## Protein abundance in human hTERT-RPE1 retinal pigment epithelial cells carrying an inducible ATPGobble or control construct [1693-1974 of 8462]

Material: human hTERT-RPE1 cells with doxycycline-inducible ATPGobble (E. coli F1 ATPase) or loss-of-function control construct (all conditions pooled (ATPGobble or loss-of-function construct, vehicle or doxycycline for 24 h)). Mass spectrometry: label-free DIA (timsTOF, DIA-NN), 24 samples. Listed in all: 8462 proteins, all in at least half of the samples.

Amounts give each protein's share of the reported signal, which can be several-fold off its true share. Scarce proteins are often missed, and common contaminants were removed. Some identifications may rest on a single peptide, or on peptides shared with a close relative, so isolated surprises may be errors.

| symbol | protein | abundance (ppm) | detected in |
| --- | --- | --- | --- |
| CLIP1 | CAP-Gly domain-containing linker protein 1 | 84 | 24/24 |
| CZIB | CXXC motif containing zinc binding protein | 84 | 24/24 |
| TIGAR | Fructose-2,6-bisphosphatase TIGAR | 84 | 24/24 |
| ENY2 | Transcription and mRNA export factor ENY2 | 84 | 24/24 |
| SF3B6 | Splicing factor 3B subunit 6 | 84 | 24/24 |
| NHERF2 | Na(+)/H(+) exchange regulatory cofactor NHE-RF2 | 84 | 24/24 |
| MESD | LRP chaperone MESD | 84 | 24/24 |
| NCBP1 | Nuclear cap-binding protein subunit 1 | 84 | 24/24 |
| PDCL3 | Phosducin-like protein 3 | 84 | 24/24 |
| DHX30 | ATP-dependent RNA helicase DHX30 | 84 | 24/24 |
| UMPS | Uridine 5'-monophosphate synthase | 84 | 24/24 |
| SFXN3 | Sideroflexin-3 | 84 | 24/24 |
| MAGED2 | Melanoma-associated antigen D2 | 83 | 24/24 |
| RAB32 | Ras-related protein Rab-32 | 83 | 24/24 |
| CCDC92 | Coiled-coil domain-containing protein 92 | 83 | 24/24 |
| LAMTOR5 | Ragulator complex protein LAMTOR5 | 83 | 24/24 |
| HOOK3 | Protein Hook homolog 3 | 83 | 24/24 |
| ELP2 | Elongator complex protein 2 | 83 | 24/24 |
| WDR82 | WD repeat-containing protein 82 | 83 | 24/24 |
| CSNK1A1 | Casein kinase I isoform alpha | 83 | 24/24 |
| EIF2B2 | Translation initiation factor eIF2B subunit beta | 83 | 24/24 |
| NUP98 | Nuclear pore complex protein Nup98-Nup96 | 83 | 24/24 |
| SCOC | Short coiled-coil protein | 83 | 24/24 |
| GRPEL1 | GrpE protein homolog 1, mitochondrial | 83 | 24/24 |
| MGST2 | Microsomal glutathione S-transferase 2 | 83 | 24/24 |
| SH2D4A | SH2 domain-containing protein 4A | 83 | 24/24 |
| NSUN2 | RNA cytosine C(5)-methyltransferase NSUN2 | 83 | 24/24 |
| IKBIP | Inhibitor of nuclear factor kappa-B kinase-interacting protein | 83 | 24/24 |
| PLXNB2 | Plexin-B2 | 82 | 24/24 |
| CBS | Cystathionine beta-synthase | 82 | 24/24 |
| APPL2 | DCC-interacting protein 13-beta | 82 | 24/24 |
| GTPBP4 | GTP-binding protein 4 | 82 | 24/24 |
| TCP11L1 | T-complex protein 11-like protein 1 | 82 | 24/24 |
| PPP1R18 | Phostensin | 82 | 24/24 |
| TCERG1 | Transcription elongation regulator 1 | 82 | 24/24 |
| ACTR10 | Actin-related protein 10 | 82 | 24/24 |
| TNPO3 | Transportin-3 | 82 | 24/24 |
| SMARCA5 | SWI/SNF-related matrix-associated actin-dependent regulator of chromatin subfamily A member 5 | 82 | 24/24 |
| LRPAP1 | Alpha-2-macroglobulin receptor-associated protein | 82 | 24/24 |
| GEMIN4 | Gem-associated protein 4 | 82 | 24/24 |
| DNAJC3 | DnaJ homolog subfamily C member 3 | 82 | 24/24 |
| WBP2 | WW domain-binding protein 2 | 82 | 24/24 |
| SLK | STE20-like serine/threonine-protein kinase | 82 | 24/24 |
| ATG3 | Ubiquitin-like-conjugating enzyme ATG3 | 82 | 24/24 |
| PPP2R5C | Serine/threonine-protein phosphatase 2A 56 kDa regulatory subunit gamma isoform | 82 | 24/24 |
| SCRN2 | Secernin-2 | 82 | 24/24 |
| EIF2B1 | Translation initiation factor eIF2B subunit alpha | 82 | 24/24 |
| PPM1F | Protein phosphatase 1F | 82 | 24/24 |
| MZT2B | Mitotic-spindle organizing protein 2B | 82 | 24/24 |
| ABCD3 | ATP-binding cassette sub-family D member 3 | 82 | 24/24 |
| NRP1 | Neuropilin-1 | 82 | 24/24 |
| COX5A | Cytochrome c oxidase subunit 5A, mitochondrial | 82 | 24/24 |
| BIN3 | Bridging integrator 3 | 81 | 24/24 |
| GSDME | Gasdermin-E | 81 | 24/24 |
| AGTRAP | Type-1 angiotensin II receptor-associated protein | 81 | 24/24 |
| GTF3C5 | General transcription factor 3C polypeptide 5 | 81 | 24/24 |
| PPAT | Amidophosphoribosyltransferase | 81 | 24/24 |
| ABRAXAS2 | BRISC complex subunit Abraxas 2 | 81 | 24/24 |
| ARL8B | ADP-ribosylation factor-like protein 8B | 81 | 24/24 |
| CYB5B | Cytochrome b5 type B | 81 | 24/24 |
| ZNF428 | Zinc finger protein 428 | 81 | 24/24 |
| RBMS2 | RNA-binding motif, single-stranded-interacting protein 2 | 81 | 24/24 |
| SAFB2 | Scaffold attachment factor B2 | 81 | 24/24 |
| DCTN3 | Dynactin subunit 3 | 81 | 24/24 |
| HECTD1 | E3 ubiquitin-protein ligase HECTD1 | 81 | 24/24 |
| UBE2O | (E3-independent) E2 ubiquitin-conjugating enzyme | 81 | 24/24 |
| SDHB | Succinate dehydrogenase [ubiquinone] iron-sulfur subunit, mitochondrial | 81 | 24/24 |
| DNAJC10 | DnaJ homolog subfamily C member 10 | 81 | 24/24 |
| CPT1A | Carnitine O-palmitoyltransferase 1, liver isoform | 81 | 24/24 |
| MAP7D1 | MAP7 domain-containing protein 1 | 81 | 24/24 |
| PRCP | Lysosomal Pro-X carboxypeptidase | 80 | 24/24 |
| NDRG3 | Protein NDRG3 | 80 | 24/24 |
| CHMP3 | Charged multivesicular body protein 3 | 80 | 24/24 |
| DCUN1D1 | DCN1-like protein 1 | 80 | 24/24 |
| SRP54 | Signal recognition particle subunit SRP54 | 80 | 24/24 |
| OSBPL11 | Oxysterol-binding protein-related protein 11 | 80 | 24/24 |
| PUM1 | Pumilio homolog 1 | 80 | 24/24 |
| RFC5 | Replication factor C subunit 5 | 80 | 24/24 |
| IDH3A | Isocitrate dehydrogenase [NAD] subunit alpha, mitochondrial | 80 | 24/24 |
| SPC24 | Kinetochore protein Spc24 | 80 | 24/24 |
| HP1BP3 | Heterochromatin protein 1-binding protein 3 | 80 | 24/24 |
| ADAR | Double-stranded RNA-specific adenosine deaminase | 80 | 24/24 |
| GSTM2 | Glutathione S-transferase Mu 2 | 80 | 24/24 |
| UTP14A | U3 small nucleolar RNA-associated protein 14 homolog A | 80 | 24/24 |
| SF3A2 | Splicing factor 3A subunit 2 | 80 | 24/24 |
| TYMS | Thymidylate synthase | 80 | 24/24 |
| TNS3 | Tensin-3 | 79 | 24/24 |
| ERAP1 | Endoplasmic reticulum aminopeptidase 1 | 79 | 24/24 |
| AVL9 | Late secretory pathway protein AVL9 homolog | 79 | 24/24 |
| TOP2B | DNA topoisomerase 2-beta | 79 | 24/24 |
| CDK5RAP3 | CDK5 regulatory subunit-associated protein 3 | 79 | 24/24 |
| FLOT2 | Flotillin-2 | 79 | 24/24 |
| HELZ | Probable helicase with zinc finger domain | 79 | 24/24 |
| RAB3B | Ras-related protein Rab-3B | 79 | 24/24 |
| TMX3 | Protein disulfide-isomerase TMX3 | 79 | 24/24 |
| MAPK3 | Mitogen-activated protein kinase 3 | 79 | 24/24 |
| RCN2 | Reticulocalbin-2 | 79 | 24/24 |
| CDH2 | Cadherin-2 | 79 | 24/24 |
| RRAS | Ras-related protein R-Ras | 79 | 24/24 |
| CCN2 | CCN family member 2 | 79 | 24/24 |
| GAR1 | H/ACA ribonucleoprotein complex subunit 1 | 79 | 24/24 |
| NCAPH | Condensin complex subunit 2 | 78 | 24/24 |
| COPS7A | COP9 signalosome complex subunit 7a | 78 | 24/24 |
| SEC23B | Protein transport protein Sec23B | 78 | 24/24 |
| MOGS | Mannosyl-oligosaccharide glucosidase | 78 | 24/24 |
| CIAO2B | Cytosolic iron-sulfur assembly component 2B | 78 | 24/24 |
| IWS1 | Protein IWS1 homolog | 78 | 24/24 |
| PPP1R8 | Nuclear inhibitor of protein phosphatase 1 | 78 | 24/24 |
| ELOVL1 | Very long chain fatty acid elongase 1 | 78 | 24/24 |
| RBMS3 | RNA-binding motif, single-stranded-interacting protein 3 | 78 | 24/24 |
| MAP1A | Microtubule-associated protein 1A | 78 | 24/24 |
| NUP35 | Nucleoporin NUP35 | 78 | 24/24 |
| LSM12 | Protein LSM12 | 78 | 24/24 |
| SELENOF | Selenoprotein F | 78 | 24/24 |
| SEMA7A | Semaphorin-7A | 78 | 24/24 |
| TMEM106B | Transmembrane protein 106B | 78 | 24/24 |
| GBP1 | Guanylate-binding protein 1 | 78 | 24/24 |
| CRK | Adapter molecule crk | 77 | 24/24 |
| LAMB1 | Laminin subunit beta-1 | 77 | 24/24 |
| MAD1L1 | Mitotic spindle assembly checkpoint protein MAD1 | 77 | 24/24 |
| TTLL12 | Tubulin--tyrosine ligase-like protein 12 | 77 | 24/24 |
| TRIP10 | Cdc42-interacting protein 4 | 77 | 24/24 |
| RANBP2 | E3 SUMO-protein ligase RanBP2 | 77 | 24/24 |
| TUBAL3 | Tubulin alpha chain-like 3 | 77 | 24/24 |
| SNRPB2 | U2 small nuclear ribonucleoprotein B'' | 77 | 24/24 |
| CCDC6 | Coiled-coil domain-containing protein 6 | 77 | 24/24 |
| NUP133 | Nuclear pore complex protein Nup133 | 77 | 24/24 |
| DOCK7 | Dedicator of cytokinesis protein 7 | 77 | 24/24 |
| SGPL1 | Sphingosine-1-phosphate lyase 1 | 77 | 24/24 |
| EXOSC9 | Exosome complex component RRP45 | 77 | 24/24 |
| STRN | Striatin | 77 | 24/24 |
| EFL1 | Elongation factor-like GTPase 1 | 77 | 24/24 |
| SOD1 | Superoxide dismutase [Cu-Zn] | 77 | 24/24 |
| ROCK1 | Rho-associated protein kinase 1 | 77 | 24/24 |
| SDCBP | Syntenin-1 | 77 | 24/24 |
| TRIOBP | TRIO and F-actin-binding protein | 77 | 24/24 |
| PPFIBP1 | Liprin-beta-1 | 77 | 24/24 |
| FSTL1 | Follistatin-related protein 1 | 76 | 24/24 |
| TSC22D1 | TSC22 domain family protein 1 | 76 | 24/24 |
| KIF2A | Kinesin-like protein KIF2A | 76 | 24/24 |
| TNS1 | Tensin-1 | 76 | 24/24 |
| NDUFS5 | NADH dehydrogenase [ubiquinone] iron-sulfur protein 5 | 76 | 24/24 |
| SPATS2L | SPATS2-like protein | 76 | 24/24 |
| RBM42 | RNA-binding protein 42 | 76 | 24/24 |
| LPCAT2 | Lysophosphatidylcholine acyltransferase 2 | 76 | 24/24 |
| UQCR11 | Cytochrome b-c1 complex subunit 10 | 76 | 24/24 |
| CISD2 | CDGSH iron-sulfur domain-containing protein 2 | 76 | 24/24 |
| DHX36 | ATP-dependent DNA/RNA helicase DHX36 | 76 | 24/24 |
| SMTN | Smoothelin | 76 | 24/24 |
| PNMA2 | Paraneoplastic antigen Ma2 | 76 | 24/24 |
| TP53I3 | Quinone oxidoreductase PIG3 | 76 | 24/24 |
| UBQLN1 | Ubiquilin-1 | 76 | 24/24 |
| OGT | UDP-N-acetylglucosamine--peptide N-acetylglucosaminyltransferase 110 kDa subunit | 76 | 24/24 |
| TXNDC9 | Thioredoxin domain-containing protein 9 | 76 | 24/24 |
| RAB35 | Ras-related protein Rab-35 | 76 | 24/24 |
| MMS19 | MMS19 nucleotide excision repair protein homolog | 76 | 24/24 |
| VPS13C | Intermembrane lipid transfer protein VPS13C | 76 | 24/24 |
| CHST14 | Carbohydrate sulfotransferase 14 | 75 | 24/24 |
| PYM1 | Partner of Y14 and mago | 75 | 24/24 |
| RFC2 | Replication factor C subunit 2 | 75 | 24/24 |
| CSTF2 | Cleavage stimulation factor subunit 2 | 75 | 24/24 |
| MYBBP1A | Myb-binding protein 1A | 75 | 24/24 |
| GNA11 | Guanine nucleotide-binding protein subunit alpha-11 | 75 | 24/24 |
| PTPN1 | Tyrosine-protein phosphatase non-receptor type 1 | 75 | 24/24 |
| IER5 | Immediate early response gene 5 protein | 75 | 21/24 |
| FAM98B | Protein FAM98B | 75 | 24/24 |
| CEP131 | Centrosomal protein of 131 kDa | 75 | 24/24 |
| CARS1 | Cysteine--tRNA ligase, cytoplasmic | 75 | 24/24 |
| GIGYF2 | GRB10-interacting GYF protein 2 | 75 | 24/24 |
| MTCH2 | Mitochondrial carrier homolog 2 | 75 | 24/24 |
| CSTF2T | Cleavage stimulation factor subunit 2 tau variant | 75 | 24/24 |
| BCAT1 | Branched-chain-amino-acid aminotransferase, cytosolic | 75 | 24/24 |
| ZC3H15 | Zinc finger CCCH domain-containing protein 15 | 75 | 24/24 |
| POLR2E | DNA-directed RNA polymerases I, II, and III subunit RPABC1 | 75 | 24/24 |
| COX17 | Cytochrome c oxidase copper chaperone | 75 | 24/24 |
| ERLIN1 | Erlin-1 | 75 | 24/24 |
| ARL6IP1 | ADP-ribosylation factor-like protein 6-interacting protein 1 | 74 | 23/24 |
| ZNF185 | Zinc finger protein 185 | 74 | 24/24 |
| NUCB1 | Nucleobindin-1 | 74 | 24/24 |
| EGFR | Epidermal growth factor receptor | 74 | 24/24 |
| PPIL3 | Peptidyl-prolyl cis-trans isomerase-like 3 | 74 | 24/24 |
| XPO6 | Exportin-6 | 74 | 24/24 |
| SOAT1 | Sterol O-acyltransferase 1 | 74 | 24/24 |
| FKBP9 | Peptidyl-prolyl cis-trans isomerase FKBP9 | 74 | 24/24 |
| PDHA1 | Pyruvate dehydrogenase E1 component subunit alpha, somatic form, mitochondrial | 74 | 24/24 |
| NUDCD1 | NudC domain-containing protein 1 | 74 | 24/24 |
| STAT6 | Signal transducer and activator of transcription 6 | 74 | 24/24 |
| CCDC50 | Coiled-coil domain-containing protein 50 | 74 | 24/24 |
| IRGQ | Immunity-related GTPase family Q protein | 74 | 24/24 |
| HYPK | Huntingtin-interacting protein K | 74 | 24/24 |
| SRPK1 | SRSF protein kinase 1 | 74 | 24/24 |
| UQCRC1 | Cytochrome b-c1 complex subunit 1, mitochondrial | 74 | 24/24 |
| PRMT9 | Protein arginine N-methyltransferase 9 | 74 | 24/24 |
| PLPBP | Pyridoxal phosphate homeostasis protein | 74 | 24/24 |
| RRAS2 | Ras-related protein R-Ras2 | 73 | 24/24 |
| WDR18 | WD repeat-containing protein 18 | 73 | 24/24 |
| RCL1 | RNA 3'-terminal phosphate cyclase-like protein | 73 | 24/24 |
| MRTO4 | mRNA turnover protein 4 homolog | 73 | 24/24 |
| TPP2 | Tripeptidyl-peptidase 2 | 73 | 24/24 |
| ACY1 | Aminoacylase-1 | 73 | 24/24 |
| ERGIC1 | Endoplasmic reticulum-Golgi intermediate compartment protein 1 | 73 | 24/24 |
| TK1 | Thymidine kinase, cytosolic | 73 | 24/24 |
| DOHH | Deoxyhypusine hydroxylase | 73 | 24/24 |
| DRAP1 | Dr1-associated corepressor | 73 | 24/24 |
| TM9SF2 | Transmembrane 9 superfamily member 2 | 73 | 24/24 |
| GSPT2 | Eukaryotic peptide chain release factor GTP-binding subunit ERF3B | 73 | 24/24 |
| AGFG1 | Arf-GAP domain and FG repeat-containing protein 1 | 73 | 24/24 |
| IST1 | IST1 homolog | 73 | 24/24 |
| RFC4 | Replication factor C subunit 4 | 73 | 24/24 |
| WDFY1 | WD repeat and FYVE domain-containing protein 1 | 73 | 24/24 |
| NUP214 | Nuclear pore complex protein Nup214 | 73 | 24/24 |
| RTN3 | Reticulon-3 | 73 | 24/24 |
| POLDIP3 | Polymerase delta-interacting protein 3 | 73 | 24/24 |
| POLR1C | DNA-directed RNA polymerases I and III subunit RPAC1 | 73 | 24/24 |
| COL4A2 | Collagen alpha-2(IV) chain | 73 | 24/24 |
| CRIP2 | Cysteine-rich protein 2 | 73 | 24/24 |
| PELP1 | Proline-, glutamic acid- and leucine-rich protein 1 | 73 | 24/24 |
| NOTCH2 | Neurogenic locus notch homolog protein 2 | 73 | 24/24 |
| ATP5PF | ATP synthase peripheral stalk subunit F6, mitochondrial | 73 | 24/24 |
| SEC24B | Protein transport protein Sec24B | 73 | 24/24 |
| ELL2 | RNA polymerase II elongation factor ELL2 | 72 | 23/24 |
| OTUD6B | Deubiquitinase OTUD6B | 72 | 24/24 |
| FAF2 | FAS-associated factor 2 | 72 | 24/24 |
| ITGB5 | Integrin beta-5 | 72 | 24/24 |
| NUP50 | Nuclear pore complex protein Nup50 | 72 | 24/24 |
| CTSZ | Cathepsin Z | 72 | 24/24 |
| SUCLG2 | Succinate--CoA ligase [GDP-forming] subunit beta, mitochondrial | 72 | 24/24 |
| NNT | NAD(P) transhydrogenase, mitochondrial | 72 | 24/24 |
| CD2BP2 | CD2 antigen cytoplasmic tail-binding protein 2 | 72 | 24/24 |
| MTHFD1L | Monofunctional C1-tetrahydrofolate synthase, mitochondrial | 72 | 24/24 |
| JUN | Transcription factor Jun | 72 | 24/24 |
| REEP5 | Receptor expression-enhancing protein 5 | 72 | 24/24 |
| SRPRB | Signal recognition particle receptor subunit beta | 72 | 24/24 |
| PRRC2C | Protein PRRC2C | 72 | 24/24 |
| ALG5 | Dolichyl-phosphate beta-glucosyltransferase | 71 | 24/24 |
| NOMO1 | BOS complex subunit NOMO1 | 71 | 24/24 |
| CNOT1 | CCR4-NOT transcription complex subunit 1 | 71 | 24/24 |
| NPM3 | Nucleoplasmin-3 | 71 | 24/24 |
| ZNRD2 | Protein ZNRD2 | 71 | 24/24 |
| STAM2 | Signal transducing adapter molecule 2 | 71 | 24/24 |
| ARFGEF2 | Brefeldin A-inhibited guanine nucleotide-exchange protein 2 | 71 | 24/24 |
| ME1 | NADP-dependent malic enzyme | 71 | 24/24 |
| TUBGCP2 | Gamma-tubulin complex component 2 | 71 | 24/24 |
| PITRM1 | Presequence protease, mitochondrial | 71 | 24/24 |
| POFUT1 | GDP-fucose protein O-fucosyltransferase 1 | 71 | 24/24 |
| ASAP1 | Arf-GAP with SH3 domain, ANK repeat and PH domain-containing protein 1 | 71 | 24/24 |
| SDC4 | Syndecan-4 | 71 | 24/24 |
| PLCB3 | 1-phosphatidylinositol 4,5-bisphosphate phosphodiesterase beta-3 | 71 | 24/24 |
| RGS10 | Regulator of G-protein signaling 10 | 71 | 24/24 |
| TMX1 | Thioredoxin-related transmembrane protein 1 | 71 | 24/24 |
| FUCA1 | Tissue alpha-L-fucosidase | 70 | 24/24 |
| EXOSC1 | Exosome complex component CSL4 | 70 | 24/24 |
| PNPO | Pyridoxine-5'-phosphate oxidase | 70 | 24/24 |
| ZNF148 | Zinc finger protein 148 | 70 | 24/24 |
| THOP1 | Thimet oligopeptidase | 70 | 24/24 |
| PES1 | Pescadillo homolog | 70 | 24/24 |
| VPS4A | Vacuolar protein sorting-associated protein 4A | 70 | 24/24 |
| NKRF | NF-kappa-B-repressing factor | 70 | 24/24 |
| UQCRH | Cytochrome b-c1 complex subunit 6, mitochondrial | 70 | 24/24 |
| PWP1 | Periodic tryptophan protein 1 homolog | 70 | 24/24 |
| PPIL1 | Peptidyl-prolyl cis-trans isomerase-like 1 | 70 | 24/24 |
| IAH1 | Isoamyl acetate-hydrolyzing esterase 1 homolog | 70 | 24/24 |
| HSPA4L | Heat shock 70 kDa protein 4L | 70 | 24/24 |
| TRAPPC8 | Trafficking protein particle complex subunit 8 | 70 | 24/24 |
| MRC2 | C-type mannose receptor 2 | 70 | 24/24 |
| NEDD4L | E3 ubiquitin-protein ligase NEDD4-like | 70 | 24/24 |
| TRRAP | Transformation/transcription domain-associated protein | 70 | 24/24 |
| DENR | Density-regulated protein | 70 | 24/24 |
| SH3KBP1 | SH3 domain-containing kinase-binding protein 1 | 70 | 24/24 |
| AP1S1 | AP-1 complex subunit sigma-1A | 70 | 24/24 |
| H1-10 | Histone H1.10 | 70 | 24/24 |
| AMPD2 | AMP deaminase 2 | 70 | 24/24 |
| DDX23 | Probable ATP-dependent RNA helicase DDX23 | 70 | 24/24 |
| CERS2 | Ceramide synthase 2 | 70 | 24/24 |
| CHMP4A | Charged multivesicular body protein 4a | 70 | 24/24 |
| PMPCB | Mitochondrial-processing peptidase subunit beta | 70 | 24/24 |
| PRPF31 | U4/U6 small nuclear ribonucleoprotein Prp31 | 70 | 24/24 |
| CHMP1A | Charged multivesicular body protein 1a | 70 | 24/24 |
| AARSD1 | Alanyl-tRNA editing protein Aarsd1 | 69 | 24/24 |
| ATXN2L | Ataxin-2-like protein | 69 | 24/24 |
| DIP2B | Disco-interacting protein 2 homolog B | 69 | 24/24 |
| AK5 | Adenylate kinase isoenzyme 5 | 69 | 24/24 |